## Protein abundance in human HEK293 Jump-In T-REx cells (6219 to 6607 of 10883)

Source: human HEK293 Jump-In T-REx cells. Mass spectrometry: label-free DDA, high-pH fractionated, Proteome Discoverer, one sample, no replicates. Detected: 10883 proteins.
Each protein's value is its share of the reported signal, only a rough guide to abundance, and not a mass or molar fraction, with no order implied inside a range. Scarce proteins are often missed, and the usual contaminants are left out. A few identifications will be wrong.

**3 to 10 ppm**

- AAMDC
- ABCB8
- ABCC5
- ADAM22
- AGFG2
- ALDH1L1
- ALKBH1
- AMACR
- ANKRD11
- ANKRD16
- ANKRD54
- AP1M2
- AP4M1
- AP5Z1
- APPBP2
- ARHGAP26
- ARHGAP27
- ARL6
- ARMC10
- ARSB
- ASH1L
- ASIC1
- ATG101
- ATP6V1B1
- ATP7B
- AXIN1
- B4GALT1
- B4GALT7
- B4GAT1
- BDP1
- BIN3
- BLOC1S5
- BLZF1
- BRD9
- C1orf226
- C8orf76
- C9orf72
- CABLES1
- CADPS2
- CASP10
- CCDC174
- CCDC90B
- CCHCR1
- CCNL1
- CCNY
- CD82
- CD99L2
- CDC42BPG
- CDCA7L
- CDIN1
- CDR2L
- CELSR2
- CENPA
- CEP112
- CHN2
- CHPF
- CHPF2
- CHSY3
- CHURC1
- CKS2
- CLK2
- CNRIP1
- CNTNAP1
- COL18A1
- COL4A2
- COLEC12
- COMMD10
- COMMD6
- COMTD1
- CPE
- CPTP
- CRELD1
- CRIM1
- CRYL1
- CSF2RA
- CSPP1
- CTDSP1
- CTSL
- CTTNBP2
- CYBC1
- CYTH1
- DDA1
- DDHD2
- DENND2B
- DENND3
- DEPDC5
- DERPC
- DHRS1
- DIP2C
- DMAC2L
- DNAJB4
- DOK1
- DONSON
- DPP4
- DSC2
- DTNB
- E2F4
- EAF1
- EBAG9
- EIF2AK1
- ELP5
- ENDOG
- EPC2
- EPHB2
- EPS8L3
- ERICH1
- ERICH5
- ESCO1
- EVL
- FAAP100
- FAM241A
- FAM241B
- FBXL19
- FBXO42
- FBXO7
- FBXW11
- FGD1
- FGD3
- FGFR1OP2
- FHIP1B
- FIG4
- FMN2
- FOSL1
- FOXP1
- FRAS1
- FRK
- FUT11
- GAS7
- GFER
- GGNBP2
- GLI2
- GLT8D1
- GMEB2
- GNA12
- GNAO1
- GORASP1
- GPAT4
- GPATCH2
- GPATCH2L
- GPR89B
- GPRASP2
- GTF2A1
- HDAC8
- HMG20B
- HMGCS2
- HNMT
- HPS5
- HPSE
- HUS1
- HYCC2
- IFRD1
- IFT140
- IFT56
- IGFBPL1
- IGSF8
- INPP5K
- ITGA7
- JAG1
- JAM3
- KBTBD6
- KCTD10
- KCTD14
- KDM5B
- KLHDC3
- KSR1
- LAMA1
- LAMA4
- LAMB3
- LDLR
- LDLRAP1
- LIAS
- LIMD2
- MAGEB2
- MANBAL
- MAPK12
- MAPKAPK3
- MARK4
- MBIP
- MBTPS2
- MCM8
- MCUR1
- MEAF6
- MED13L
- MED30
- MERTK
- METAP1D
- METTL8
- MEX3B
- MGARP
- MGLL
- MGRN1
- MMP14
- MPHOSPH9
- MRPL10
- MRPL54
- MSL2
- MTFP1
- MTMR4
- MTRF1
- NAA40
- NACC2
- NAGPA
- NAV2
- NCR3LG1
- NDFIP2
- NEK6
- NEMP1
- NME6
- NOTCH1
- NPEPL1
- NPTX1
- NR2C1
- NR2C2
- NRP1
- NUDT11
- NYNRIN
- OIP5
- PAM
- PAQR3
- PBLD
- PCDH17
- PCOLCE
- PDE8A
- PDF
- PDK2
- PET100
- PGS1
- PHC1
- PHF21A
- PI4K2B
- PIGA
- PIGR
- PIMREG
- PISD
- PITPNM1
- PJA2
- PLA2G15
- PLD1
- PLD2
- PLEKHA8
- PLEKHF2
- PLEKHG2
- POLE4
- POLG2
- POLR2J
- POLR2M
- POM121C
- POP5
- PPM1L
- PPP1R11
- PPP1R37
- PRDM10
- PRKD3
- PROM1
- PTBP2
- PTDSS2
- PTK2B
- PTPRS
- PUS10
- PWWP2A
- PWWP3A
- QPRT
- RAB28
- RAB6B
- RALGAPA2
- RBM38
- RBM4B
- RBMS2
- RC3H2
- REEP6
- RFWD3
- RHBDD2
- RIC8B
- RMI2
- RNF34
- RRAS2
- RRN3
- SAMD4A
- SAMD9
- SAP30L
- SARG
- SBF2
- SCAI
- SCD5
- SDCBP2
- SELENOT
- SENP7
- SERGEF
- SESN2
- SETMAR
- SFRP1
- SGO2
- SH3BP5L
- SH3RF1
- SH3RF3
- SIKE1
- SIRPA
- SLC25A21
- SLC25A37
- SLC38A1
- SLC6A15
- SLC7A2
- SMYD3
- SNX14
- SNX29
- SPOP
- SPPL2A
- SS18
- SSH2
- STARD3
- STAT6
- STBD1
- STX3
- STX6
- SUPT20H
- SYDE1
- TACSTD2
- TADA2B
- TAX1BP3
- TBC1D20
- TBC1D7
- TBCEL
- TCEAL3
- THBS1
- THUMPD2
- TICRR
- TIPIN
- TMBIM6
- TMEM102
- TMEM131L
- TMEM192
- TMEM63B
- TMEM9
- TMLHE
- TMOD2
- TMX4
- TNFAIP3
- TNIP2
- TNK2
- TNKS
- TOPORS
- TRAF5
- TRAK2
- TRIM38
- TRIT1
- TSPAN15
- TSR2
- TTC12
- TTC17
- TTC7A
- TWSG1
- TXNDC15
- TXNRD3
- UBE2E2
- UBE2G1
- UBE2J2
- ULK1
- UPP1
- UPRT
- USP22
- UVRAG
- UXT
- VAMP2
- VMA21
- WDR19
- WWTR1
- XPA
- XPR1
- YJU2B
- ZBTB2
- ZDBF2
- ZDHHC13
- ZFP30
- ZGPAT
- ZNF184
- ZNF195
- ZNF277
- ZNF503
- ZNF518B
- ZNF593
- ZNF608
- ZNF655
- ZNF66
- ZNF7
- ZNF827
- ZNF850
- ZNHIT1
- ZUP1
- ZZZ3